Glycine max GLYMA_11G039900 PH domain-containing protein

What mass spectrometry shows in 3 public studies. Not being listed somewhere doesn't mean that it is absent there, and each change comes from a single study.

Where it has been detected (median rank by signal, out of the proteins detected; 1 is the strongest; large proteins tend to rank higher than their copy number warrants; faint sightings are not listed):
- alternative protein food — no. 2100 of 4300 (1 study)
- root — no. 2900 of 5500 (1 study)
- leaf — no. 4200 of 7200 (1 study)